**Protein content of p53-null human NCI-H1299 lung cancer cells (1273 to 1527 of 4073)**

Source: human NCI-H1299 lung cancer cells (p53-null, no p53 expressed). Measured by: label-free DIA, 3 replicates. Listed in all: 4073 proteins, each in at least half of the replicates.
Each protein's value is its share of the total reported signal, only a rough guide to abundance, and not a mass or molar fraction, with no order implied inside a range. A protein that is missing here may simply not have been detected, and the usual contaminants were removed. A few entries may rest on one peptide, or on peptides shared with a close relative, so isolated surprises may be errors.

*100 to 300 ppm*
- ACIN1 Apoptotic chromatin condensation inducer in the nucleus
- ACOT9 Acyl-coenzyme A thioesterase 9, mitochondrial
- ACSL4 Long-chain-fatty-acid--CoA ligase 4
- ANXA11 Annexin A11
- AP3S1 AP-3 complex subunit sigma-1
- ARL3 ADP-ribosylation factor-like protein 3
- ATP5PD ATP synthase peripheral stalk subunit d, mitochondrial
- BASP1 Brain acid soluble protein 1
- BOP1 Ribosome biogenesis protein BOP1
- BTF3L4 Transcription factor BTF3 homolog 4
- CEP170 Centrosomal protein of 170 kDa
- CHCHD3 MICOS complex subunit MIC19
- CHLSN Protein cholesin
- CTBP1 C-terminal-binding protein 1
- CTNND1 Catenin delta-1
- DNAJC7 DnaJ homolog subfamily C member 7
- DNPEP Aspartyl aminopeptidase
- ECPAS Proteasome adapter and scaffold protein ECM29
- EIF3D Eukaryotic translation initiation factor 3 subunit D
- ELAC2 Zinc phosphodiesterase ELAC protein 2
- EXOSC3 Exosome complex component RRP40
- GFPT1 Glutamine--fructose-6-phosphate aminotransferase [isomerizing] 1
- GGCT Gamma-glutamylcyclotransferase
- GMFB Glia maturation factor beta
- GSTK1 Glutathione S-transferase kappa 1
- GTF2F2 General transcription factor IIF subunit 2
- HCFC1 Host cell factor 1
- HDDC2 5'-deoxynucleotidase HDDC2
- IDH1 Isocitrate dehydrogenase [NADP] cytoplasmic
- ITGA6 Integrin alpha-6
- KRR1 KRR1 small subunit processome component homolog
- LSM5 U6 snRNA-associated Sm-like protein LSm5
- LYPLA2 Acyl-protein thioesterase 2
- MICAL1 [F-actin]-monooxygenase MICAL1
- MRPS28 Small ribosomal subunit protein bS1m
- MTX1 Metaxin-1
- MYOF Myoferlin
- NDUFAB1 Acyl carrier protein, mitochondrial
- NDUFV1 NADH dehydrogenase [ubiquinone] flavoprotein 1, mitochondrial
- NDUFV2 NADH dehydrogenase [ubiquinone] flavoprotein 2, mitochondrial
- NECAP1 Adaptin ear-binding coat-associated protein 1
- NENF Neudesin
- NQO1 NAD(P)H dehydrogenase [quinone] 1
- NTMT1 N-terminal Xaa-Pro-Lys N-methyltransferase 1
- PDE12 2',5'-phosphodiesterase 12
- PDXK Pyridoxal kinase
- PNP Purine nucleoside phosphorylase
- PPIL1 Peptidyl-prolyl cis-trans isomerase-like 1
- PPOX Protoporphyrinogen oxidase
- PRPF4 U4/U6 small nuclear ribonucleoprotein Prp4
- PYGB Glycogen phosphorylase, brain form
- RAB11FIP1 Rab11 family-interacting protein 1
- RAD50 DNA repair protein RAD50
- RBX1 E3 ubiquitin-protein ligase RBX1
- RRS1 Ribosome biogenesis regulatory protein homolog
- SACM1L Phosphatidylinositol-3-phosphatase SAC1
- SART3 Spliceosome associated factor 3, U4/U6 recycling protein
- SF3A2 Splicing factor 3A subunit 2
- SF3B4 Splicing factor 3B subunit 4
- SLC25A4 ADP/ATP translocase 1
- SNX6 Sorting nexin-6
- STK26 Serine/threonine-protein kinase 26
- TBC1D1 TBC1 domain family member 1
- TMSB4X Thymosin beta-4
- UBA6 Ubiquitin-like modifier-activating enzyme 6
- UBAP2L Ubiquitin-associated protein 2-like
- UBE2O (E3-independent) E2 ubiquitin-conjugating enzyme
- UFL1 E3 UFM1-protein ligase 1
- VPS26A Vacuolar protein sorting-associated protein 26A
- YBX3 Y-box-binding protein 3

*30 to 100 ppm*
- ABCE1 ATP-binding cassette sub-family E member 1
- ABHD11 sn-1-specific diacylglycerol lipase ABHD11
- ABRACL Costars family protein ABRACL
- ACOT1 Acyl-coenzyme A thioesterase 1
- ACOT8 Acyl-coenzyme A thioesterase 8
- ACY1 Aminoacylase-1
- ACYP2 Acylphosphatase-2
- ADAR Double-stranded RNA-specific adenosine deaminase
- ADD1 Alpha-adducin
- AGPS Alkyldihydroxyacetonephosphate synthase, peroxisomal
- ALDH18A1 Delta-1-pyrroline-5-carboxylate synthase
- ALDH4A1 Delta-1-pyrroline-5-carboxylate dehydrogenase, mitochondrial
- ALDH5A1 Succinate-semialdehyde dehydrogenase, mitochondrial
- ALDH9A1 4-trimethylaminobutyraldehyde dehydrogenase
- AP3D1 AP-3 complex subunit delta-1
- ARL6IP5 PRA1 family protein 3
- ASPH Aspartyl/asparaginyl beta-hydroxylase
- ATP5MF ATP synthase F(0) complex subunit f, mitochondrial
- ATP6V1G1 V-type proton ATPase subunit G 1
- ATXN10 Ataxin-10
- BCAS2 Pre-mRNA-splicing factor SPF27
- C11orf54 Ester hydrolase C11orf54
- C12orf57 Protein C10
- CCAR1 Cell division cycle and apoptosis regulator protein 1
- CDC5L Cell division cycle 5-like protein
- CDK9 Cyclin-dependent kinase 9
- CHD4 Chromodomain-helicase-DNA-binding protein 4
- CHMP1B Charged multivesicular body protein 1b
- CHP1 Calcineurin B homologous protein 1
- CIAPIN1 Anamorsin
- CIRBP Cold-inducible RNA-binding protein
- CLASP1 CLIP-associating protein 1
- CLINT1 Clathrin interactor 1
- CLUH Clustered mitochondria protein homolog
- CNDP2 Cytosolic non-specific dipeptidase
- COA6 Cytochrome c oxidase assembly factor 6 homolog
- COLGALT1 Procollagen galactosyltransferase 1
- COPS4 COP9 signalosome complex subunit 4
- CPOX Oxygen-dependent coproporphyrinogen-III oxidase, mitochondrial
- CPSF3 Cleavage and polyadenylation specificity factor subunit 3
- CPVL Probable serine carboxypeptidase CPVL
- CSNK2A2 Casein kinase II subunit alpha'
- CYRIB CYFIP-related Rac1 interactor B
- DBNL Drebrin-like protein
- DDRGK1 DDRGK domain-containing protein 1
- DDX39A ATP-dependent RNA helicase DDX39A
- DEPTOR DEP domain-containing mTOR-interacting protein
- DNAJB4 DnaJ homolog subfamily B member 4
- DNAJC8 DnaJ homolog subfamily C member 8
- DNMT1 DNA (cytosine-5)-methyltransferase 1
- DOCK7 Dedicator of cytokinesis protein 7
- DRG1 Developmentally-regulated GTP-binding protein 1
- DTD1 D-aminoacyl-tRNA deacylase 1
- EHD1 EH domain-containing protein 1
- EIF4A2 Eukaryotic initiation factor 4A-II
- EMC1 ER membrane protein complex subunit 1
- EPHX1 Epoxide hydrolase 1
- ERC1 ELKS/Rab6-interacting/CAST family member 1
- EXOSC7 Exosome complex component RRP42
- FAF2 FAS-associated factor 2
- FAM136A Protein FAM136A
- FAM98B Protein FAM98B
- FDFT1 Squalene synthase
- FIP1L1 Pre-mRNA 3'-end-processing factor FIP1
- FKBP8 Peptidyl-prolyl cis-trans isomerase FKBP8
- FXR1 RNA-binding protein FXR1
- GAPVD1 GTPase-activating protein and VPS9 domain-containing protein 1
- GCLM Glutamate--cysteine ligase regulatory subunit
- GFM1 Elongation factor G, mitochondrial
- GFUS GDP-L-fucose synthase
- GNPNAT1 Glucosamine 6-phosphate N-acetyltransferase
- GORASP2 Golgi reassembly-stacking protein 2
- HAGH Hydroxyacylglutathione hydrolase, mitochondrial
- HDGFL3 Hepatoma-derived growth factor-related protein 3
- HGS Hepatocyte growth factor-regulated tyrosine kinase substrate
- IARS2 Isoleucine--tRNA ligase, mitochondrial
- IDH3B Isocitrate dehydrogenase [NAD] subunit beta, mitochondrial
- IGF2BP2 Insulin-like growth factor 2 mRNA-binding protein 2
- INA Alpha-internexin
- ISOC1 Isochorismatase domain-containing protein 1
- KLC1 Kinesin light chain 1
- KNTC1 Kinetochore-associated protein 1
- LACTB2 Endoribonuclease LACTB2
- LAMTOR1 Ragulator complex protein LAMTOR1
- LBR Delta(14)-sterol reductase LBR
- LRBA Lipopolysaccharide-responsive and beige-like anchor protein
- LSM4 U6 snRNA-associated Sm-like protein LSm4
- MAP7D1 MAP7 domain-containing protein 1
- MAVS Mitochondrial antiviral-signaling protein
- MOV10 Helicase MOV-10
- MRPS16 Small ribosomal subunit protein bS16m
- MRPS2 Small ribosomal subunit protein uS2m
- MRPS22 Small ribosomal subunit protein mS22
- MSH2 DNA mismatch repair protein Msh2
- MYEF2 Myelin expression factor 2
- NCAPD2 Condensin complex subunit 1
- NCAPG Condensin complex subunit 3
- NCBP1 Nuclear cap-binding protein subunit 1
- NCBP2 Nuclear cap-binding protein subunit 2
- NDUFAF2 NADH dehydrogenase [ubiquinone] 1 alpha subcomplex assembly factor 2
- NDUFB10 NADH dehydrogenase [ubiquinone] 1 beta subcomplex subunit 10
- NDUFB11 NADH dehydrogenase [ubiquinone] 1 beta subcomplex subunit 11, mitochondrial
- NDUFB4 NADH dehydrogenase [ubiquinone] 1 beta subcomplex subunit 4
- NDUFB9 NADH dehydrogenase [ubiquinone] 1 beta subcomplex subunit 9
- NELFB Negative elongation factor B
- NEU1 Sialidase-1
- NIF3L1 NIF3-like protein 1
- NIP7 60S ribosome subunit biogenesis protein NIP7 homolog
- NIT1 Deaminated glutathione amidase
- NOMO3/NOMO2 BOS complex subunit NOMO3
- NSDHL Sterol-4-alpha-carboxylate 3-dehydrogenase, decarboxylating
- NUDCD1 NudC domain-containing protein 1
- NUDCD2 NudC domain-containing protein 2
- NUDT19 Acyl-coenzyme A diphosphatase NUDT19
- NUP43 Nucleoporin Nup43
- OPA1 Dynamin-like GTPase OPA1, mitochondrial
- OSBP Oxysterol-binding protein 1
- OVCA2 Esterase OVCA2
- PDCL3 Phosducin-like protein 3
- PDS5A Sister chromatid cohesion protein PDS5 homolog A
- PEG10 Retrotransposon-derived protein PEG10
- PHF5A PHD finger-like domain-containing protein 5A
- PIH1D1 PIH1 domain-containing protein 1
- PKN2 Serine/threonine-protein kinase N2
- PMPCA Mitochondrial-processing peptidase subunit alpha
- PMPCB Mitochondrial-processing peptidase subunit beta
- POLD1 DNA polymerase delta catalytic subunit
- POLDIP3 Polymerase delta-interacting protein 3
- POLR2B DNA-directed RNA polymerase II subunit RPB2
- PPM1G Protein phosphatase 1G
- PPT1 Palmitoyl-protein thioesterase 1
- PSMD13 26S proteasome non-ATPase regulatory subunit 13
- PSMD6 26S proteasome non-ATPase regulatory subunit 6
- RAB21 Ras-related protein Rab-21
- RAB5B Ras-related protein Rab-5B
- RBM12 RNA-binding protein 12
- REEP5 Receptor expression-enhancing protein 5
- RELA Transcription factor p65
- REXO2 Oligoribonuclease, mitochondrial
- RFC4 Replication factor C subunit 4
- RNF114 E3 ubiquitin-protein ligase RNF114
- RPL37A Large ribosomal subunit protein eL43
- RPS6KA3 Ribosomal protein S6 kinase alpha-3
- RWDD4 RWD domain-containing protein 4
- SAP18 Histone deacetylase complex subunit SAP18
- SCP2 Sterol carrier protein 2
- SEC24D Protein transport protein Sec24D
- SFXN1 Sideroflexin-1
- SLC25A13 Electrogenic aspartate/glutamate antiporter SLC25A13, mitochondrial
- SLC2A1 Solute carrier family 2, facilitated glucose transporter member 1
- SMARCA5 SWI/SNF-related matrix-associated actin-dependent regulator of chromatin subfamily A member 5
- SNX1 Sorting nexin-1
- SNX12 Sorting nexin-12
- SNX27 Sorting nexin-27
- SPAG7 Sperm-associated antigen 7
- SPATS2L SPATS2-like protein
- SRSF6 Serine/arginine-rich splicing factor 6
- STAT1 Signal transducer and activator of transcription 1-alpha/beta
- STT3B Dolichyl-diphosphooligosaccharide--protein glycosyltransferase subunit STT3B
- STX7 Syntaxin-7
- TAF10 Transcription initiation factor TFIID subunit 10
- TAPBP Tapasin
- TCERG1 Transcription elongation regulator 1
- TECR Very-long-chain enoyl-CoA reductase
- THOC3 THO complex subunit 3
- TIPRL TIP41-like protein
- TMED4 Transmembrane emp24 domain-containing protein 4
- TMED5 Transmembrane emp24 domain-containing protein 5
- TMED9 Transmembrane emp24 domain-containing protein 9
- TOP2A DNA topoisomerase 2-alpha
- TP53BP1 TP53-binding protein 1
- TPP2 Tripeptidyl-peptidase 2
- TRAPPC3 Trafficking protein particle complex subunit 3
- TSN Translin
- TSR1 Pre-rRNA-processing protein TSR1 homolog
- TUBG1 Tubulin gamma-1 chain
- UBA3 NEDD8-activating enzyme E1 catalytic subunit
- UQCC2 Ubiquinol-cytochrome c reductase complex assembly factor 2
- VDAC3 Non-selective voltage-gated ion channel VDAC3
- WDR36 WD repeat-containing protein 36
- XPO5 Exportin-5
- XPOT Exportin-T
- YARS2 Tyrosine--tRNA ligase, mitochondrial
- ZRANB2 Zinc finger Ran-binding domain-containing protein 2
- ZW10 Centromere/kinetochore protein zw10 homolog